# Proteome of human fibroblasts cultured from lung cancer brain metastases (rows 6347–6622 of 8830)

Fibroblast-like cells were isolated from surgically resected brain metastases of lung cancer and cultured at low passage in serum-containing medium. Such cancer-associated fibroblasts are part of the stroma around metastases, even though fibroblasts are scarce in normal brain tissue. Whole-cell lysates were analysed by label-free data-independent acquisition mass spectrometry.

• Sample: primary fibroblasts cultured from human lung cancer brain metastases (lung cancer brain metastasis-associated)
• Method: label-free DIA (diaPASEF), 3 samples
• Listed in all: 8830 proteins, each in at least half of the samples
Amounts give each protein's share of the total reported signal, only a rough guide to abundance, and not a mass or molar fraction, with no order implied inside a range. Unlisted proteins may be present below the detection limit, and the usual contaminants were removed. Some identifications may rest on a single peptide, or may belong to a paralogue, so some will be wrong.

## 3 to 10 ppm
ABCC9 (ATP-binding cassette sub-family C member 9); ABHD6 (Monoacylglycerol lipase ABHD6); ABT1 (Activator of basal transcription 1); ADAMTSL4 (ADAMTS-like protein 4); ADARB1 (Double-stranded RNA-specific editase 1); ADGRB2 (Adhesion G protein-coupled receptor B2); ADIPOR1 (Adiponectin receptor protein 1); AFF4 (AF4/FMR2 family member 4); AKAP10 (A-kinase anchor protein 10, mitochondrial); ALPK2 (Alpha-protein kinase 2); ANKRD27 (Ankyrin repeat domain-containing protein 27); AOX1 (Aldehyde oxidase); APOL3 (Apolipoprotein L3); ARSK (Arylsulfatase K).
ASAP3 (Arf-GAP with SH3 domain, ANK repeat and PH domain-containing protein 3); BBS5 (BBSome complex member BBS5); BCL2 (Apoptosis regulator Bcl-2); BLTP3B (Bridge-like lipid transfer protein family member 3B); BMPR2 (Bone morphogenetic protein receptor type-2); BRD2 (Bromodomain-containing protein 2); C1QTNF5 (Complement C1q tumor necrosis factor-related protein 5); C2orf69 (Mitochondrial protein C2orf69); C3 (Complement C3); CA5B (Carbonic anhydrase 5B, mitochondrial); CACFD1 (Calcium channel flower homolog); CASC3 (Protein CASC3); CBY1 (Protein chibby homolog 1); CCDC137 (Coiled-coil domain-containing protein 137).
CCDC186 (Coiled-coil domain-containing protein 186); CCNB3 (G2/mitotic-specific cyclin-B3); CD36 (Platelet glycoprotein 4); CD70 (CD70 antigen); CDC123 (Translation initiation factor eIF2 assembly protein); CDK1 (Cyclin-dependent kinase 1); CEP250 (Centrosome-associated protein CEP250); CETN3 (Centrin-3); CGAS (Cyclic GMP-AMP synthase); CHCHD4 (Mitochondrial intermembrane space import and assembly protein 40); CHCHD6 (MICOS complex subunit MIC25); CHURC1 (Protein Churchill); CLMN (Calmin); CLN6 (Ceroid-lipofuscinosis neuronal protein 6).
CLUAP1 (Clusterin-associated protein 1); COL11A1 (Collagen alpha-1(XI) chain); CRACD (Capping protein-inhibiting regulator of actin dynamics); CRIPT (Cysteine-rich PDZ-binding protein); CTNNAL1 (Alpha-catulin); CTSO (Cathepsin O); CUL9 (Cullin-9); CWC22 (Pre-mRNA-splicing factor CWC22 homolog); CXorf38 (Uncharacterized protein CXorf38); CYP4V2 (Cytochrome P450 4V2); DAPK2 (Death-associated protein kinase 2); DCK (Deoxycytidine kinase); DDHD1 (Phospholipase DDHD1); DDX28 (Probable ATP-dependent RNA helicase DDX28).
DDX49 (Probable ATP-dependent RNA helicase DDX49); DDX52 (Probable ATP-dependent RNA helicase DDX52); DDX60L (Probable ATP-dependent RNA helicase DDX60-like); DEPDC5 (GATOR1 complex protein DEPDC5); DERPC (Decreased expression in renal and prostate cancer protein); DGCR8 (Microprocessor complex subunit DGCR8); DHFR (Dihydrofolate reductase); DIRAS3 (GTP-binding protein Di-Ras3); DKK1 (Dickkopf-related protein 1); DLC1 (Rho GTPase-activating protein 7); DMPK (Myotonin-protein kinase); DPH1 (2-(3-amino-3-carboxypropyl)histidine synthase subunit 1); DPYD (Dihydropyrimidine dehydrogenase [NADP(+)]); DTX3 (Probable E3 ubiquitin-protein ligase DTX3).
EFCAB14 (EF-hand calcium-binding domain-containing protein 14); ENPP2 (Autotaxin); ENTPD4 (Ectonucleoside triphosphate diphosphohydrolase 4); ESPNL (Espin-like protein); EVI5 (Ecotropic viral integration site 5 protein homolog); F10 (Coagulation factor X); FBXL3 (F-box/LRR-repeat protein 3); FCF1 (rRNA-processing protein FCF1 homolog); FERMT3 (Fermitin family homolog 3); FHIP2B (FHF complex subunit HOOK-interacting protein 2B); FLVCR2 (Choline/ethanolamine transporter FLVCR2); FMC1 (Protein FMC1 homolog); FOXRED2 (FAD-dependent oxidoreductase domain-containing protein 2); GALNT11 (Polypeptide N-acetylgalactosaminyltransferase 11).
GALNT16 (Polypeptide N-acetylgalactosaminyltransferase 16); GCHFR (GTP cyclohydrolase 1 feedback regulatory protein); GCNT4 (Beta-1,3-galactosyl-O-glycosyl-glycoprotein beta-1,6-N-acetylglucosaminyltransferase 4); GDPD1 (Lysophospholipase D GDPD1); GEMIN2 (Gem-associated protein 2); GFER (FAD-linked sulfhydryl oxidase ALR); GGACT (Gamma-glutamylaminecyclotransferase); GNG2 (Guanine nucleotide-binding protein G(I)/G(S)/G(O) subunit gamma-2); GORAB (RAB6-interacting golgin); GPN1 (GPN-loop GTPase 1); GPN3 (GPN-loop GTPase 3); GRB10 (Growth factor receptor-bound protein 10); HIRA (Protein HIRA); HOOK2 (Protein Hook homolog 2).
HPDL (4-hydroxyphenylpyruvate dioxygenase-like protein); HUS1 (Checkpoint protein HUS1); IDS (Iduronate 2-sulfatase); IFT43 (Intraflagellar transport protein 43 homolog); IL1RAP (Interleukin-1 receptor accessory protein); INPP4B (Inositol polyphosphate 4-phosphatase type II); INSR (Insulin receptor); INTS4 (Integrator complex subunit 4); IP6K1 (Inositol hexakisphosphate kinase 1); ISCA1 (Iron-sulfur cluster assembly 1 homolog, mitochondrial); ITGB8 (Integrin beta-8); KDM3A (Lysine-specific demethylase 3A); KDM5A (Lysine-specific demethylase 5A); KDM5D (Lysine-specific demethylase 5D).
KIAA0513 (Uncharacterized protein KIAA0513); KIF16B (Kinesin-like protein KIF16B); KLHDC4 (Kelch domain-containing protein 4); LDB1 (LIM domain-binding protein 1); LMBR1 (Limb region 1 protein homolog); LRP6 (Low-density lipoprotein receptor-related protein 6); MAD2L1 (Mitotic spindle assembly checkpoint protein MAD2A); MANEA (Glycoprotein endo-alpha-1,2-mannosidase); MAP3K2 (Mitogen-activated protein kinase kinase kinase 2); MAPKAPK3 (MAP kinase-activated protein kinase 3); MARF1 (Meiosis regulator and mRNA stability factor 1); MAST4 (Microtubule-associated serine/threonine-protein kinase 4); MBD2 (Methyl-CpG-binding domain protein 2); MCC (Colorectal mutant cancer protein).
MCM4 (DNA replication licensing factor MCM4); MDC1 (Mediator of DNA damage checkpoint protein 1); MDN1 (Midasin); MED13 (Mediator of RNA polymerase II transcription subunit 13); MED4 (Mediator of RNA polymerase II transcription subunit 4); MEDAG (Mesenteric estrogen-dependent adipogenesis protein); MELTF (Melanotransferrin); MGME1 (Mitochondrial genome maintenance exonuclease 1); Mgu (Uroporphyrinogen-III synthase); MINDY1 (Ubiquitin carboxyl-terminal hydrolase MINDY-1); MKS1 (Tectonic-like complex member MKS1); MLLT1 (Protein ENL); MMTAG2 (Multiple myeloma tumor-associated protein 2); MPP1 (55 kDa erythrocyte membrane protein).
MRGBP (MRG/MORF4L-binding protein); MRPL34 (Large ribosomal subunit protein bL34m); MRPL35 (Large ribosomal subunit protein bL35m); MRPL54 (Large ribosomal subunit protein mL54); MRS2 (Magnesium transporter MRS2 homolog, mitochondrial); MSH3 (DNA mismatch repair protein Msh3); MT-CO3 (Cytochrome c oxidase subunit 3); MTCL2 (Microtubule cross-linking factor 2); MTERF4 (Transcription termination factor 4, mitochondrial); MTFP1 (Mitochondrial fission process protein 1); MUL1 (Mitochondrial ubiquitin ligase activator of NFKB 1); NANP (N-acylneuraminate-9-phosphatase); NCBP3 (Nuclear cap-binding protein subunit 3); NDC1 (Nucleoporin NDC1).
NDST1 (Bifunctional heparan sulfate N-deacetylase/N-sulfotransferase 1); NFYB (Nuclear transcription factor Y subunit beta); NFYC (Nuclear transcription factor Y subunit gamma); NIPBL (Nipped-B-like protein); NKRF (NF-kappa-B-repressing factor); NME6 (Nucleoside diphosphate kinase 6); NMRK1 (Nicotinamide riboside kinase 1); NOL10 (Nucleolar protein 10); NPTXR (Neuronal pentraxin receptor); NRP2 (Neuropilin-2); NRSN2 (Neurensin-2); NSMCE1 (Non-structural maintenance of chromosomes element 1 homolog); NSMCE4A (Non-structural maintenance of chromosomes element 4 homolog A); OGFOD1 (Prolyl 3-hydroxylase OGFOD1).
OLFML1 (Olfactomedin-like protein 1); ORMDL3 (ORM1-like protein 3); PATJ (InaD-like protein); PCDHGA10 (Protocadherin gamma-A10); PCDHGA3 (Protocadherin gamma-A3); PCDHGB7 (Protocadherin gamma-B7); PDE8A (High affinity cAMP-specific and IBMX-insensitive 3',5'-cyclic phosphodiesterase 8A); PDLIM3 (PDZ and LIM domain protein 3); PDZRN3 (E3 ubiquitin-protein ligase PDZRN3); PFKFB1 (6-phosphofructo-2-kinase/fructose-2,6-bisphosphatase 1); PGAP1 (GPI inositol-deacylase); PGS1 (CDP-diacylglycerol--glycerol-3-phosphate 3-phosphatidyltransferase, mitochondrial); PHIP (PH-interacting protein); PIGB (GPI alpha-1,2-mannosyltransferase 3).
PJA2 (E3 ubiquitin-protein ligase Praja-2); POLB (DNA polymerase beta); POM121C (Nuclear envelope pore membrane protein POM 121C); POMT2 (Protein O-mannosyl-transferase 2); PPIL2 (RING-type E3 ubiquitin-protein ligase PPIL2); PRAG1 (Inactive tyrosine-protein kinase PRAG1); PRR14 (Proline-rich protein 14); PTCD1 (Pentatricopeptide repeat-containing protein 1, mitochondrial); PTPRE (Receptor-type tyrosine-protein phosphatase epsilon); PXDC1 (PX domain-containing protein 1); PYCARD (Apoptosis-associated speck-like protein containing a CARD); RAB3A (Ras-related protein Rab-3A); RAD54L (DNA repair and recombination protein RAD54-like); RAD9A (Cell cycle checkpoint control protein RAD9A).
RBFA (Putative ribosome-binding factor A, mitochondrial); RBM20 (RNA-binding protein 20); RGL2 (Ral guanine nucleotide dissociation stimulator-like 2); RHOB (Rho-related GTP-binding protein RhoB); RIN3 (Ras and Rab interactor 3); RMND5A (E3 ubiquitin-protein transferase RMND5A); RNASEH2B (Ribonuclease H2 subunit B); RPP21 (Ribonuclease P protein subunit p21); RPS6KB2 (Ribosomal protein S6 kinase beta-2); RSL24D1 (Probable ribosome biogenesis protein RLP24); S100A8 (Protein S100-A8); SCAI (Protein SCAI); SCOC (Short coiled-coil protein); SERPING1 (Plasma protease C1 inhibitor).
SETX (Probable helicase senataxin); SFXN2 (Sideroflexin-2); SFXN4 (Sideroflexin-4); SGMS1 (Phosphatidylcholine:ceramide cholinephosphotransferase 1); SH2D4A (SH2 domain-containing protein 4A); SIRT1 (NAD-dependent protein deacetylase sirtuin-1); SLC19A3 (Thiamine transporter 2); SLC25A35 (Solute carrier family 25 member 35); SLC25A44 (Solute carrier family 25 member 44); SLC35A2 (UDP-galactose translocator); SLC37A4 (Glucose-6-phosphate exchanger SLC37A4); SMIM12 (Small integral membrane protein 12); SPATA13 (Spermatogenesis-associated protein 13); SPATA18 (Mitochondria-eating protein).
SPATS2 (Spermatogenesis-associated serine-rich protein 2); SUGCT (Succinyl-CoA:glutarate CoA-transferase); SULF2 (Extracellular sulfatase Sulf-2); SYS1 (Protein SYS1 homolog); SZRD1 (SUZ RNA-binding domain-containing); TCF12 (Transcription factor 12); TCF4 (Transcription factor 4); TDRP (Testis development-related protein); TERF2IP (Telomeric repeat-binding factor 2-interacting protein 1); THBD (Thrombomodulin); TMEM147 (BOS complex subunit TMEM147); TMEM181 (Transmembrane protein 181); TMEM208 (Transmembrane protein 208); TMEM209 (Transmembrane protein 209).
TMEM219 (Insulin-like growth factor-binding protein 3 receptor); TMEM230 (Transmembrane protein 230); TMEM231 (Transmembrane protein 231); TMEM243 (Transmembrane protein 243); TMEM45A (Transmembrane protein 45A); TMUB2 (Transmembrane and ubiquitin-like domain-containing protein 2); TNIP2 (TNFAIP3-interacting protein 2); TRABD (TraB domain-containing protein); TRAF5 (TNF receptor-associated factor 5); TRAF7 (E3 ubiquitin-protein ligase TRAF7); TRANK1 (TPR and ankyrin repeat-containing protein 1); TRAPPC6A (Trafficking protein particle complex subunit 6A); TRIM44 (Tripartite motif-containing protein 44); TRMT6 (tRNA (adenine(58)-N(1))-methyltransferase non-catalytic subunit TRM6).
TSEN2 (tRNA-splicing endonuclease subunit Sen2); TTC4 (Tetratricopeptide repeat protein 4); UCK1 (Uridine-cytidine kinase 1); USP28 (Ubiquitin carboxyl-terminal hydrolase 28); USP3 (Ubiquitin carboxyl-terminal hydrolase 3); USP40 (Ubiquitin carboxyl-terminal hydrolase 40); UTP11 (Probable U3 small nucleolar RNA-associated protein 11); UTP25 (U3 small nucleolar RNA-associated protein 25 homolog); VAV2 (Guanine nucleotide exchange factor VAV2); VMA22 (Vacuolar ATPase assembly protein VMA22); VSNL1 (Visinin-like protein 1); WWC2 (Protein WWC2); WWP2 (NEDD4-like E3 ubiquitin-protein ligase WWP2); XPA (DNA repair protein complementing XP-A cells).
YTHDC1 (YTH domain-containing protein 1); ZC2HC1A (Zinc finger C2HC domain-containing protein 1A); ZC3H11A (Zinc finger CCCH domain-containing protein 11A); ZCCHC4 (rRNA N(6)-adenosine-methyltransferase ZCCHC4); ZFAND1 (AN1-type zinc finger protein 1); ZFP91 (E3 ubiquitin-protein ligase ZFP91); ZIC1 (Zinc finger protein ZIC 1); ZNF292 (Zinc finger protein 292); ZNF384 (Zinc finger protein 384); ZNF787 (Zinc finger protein 787).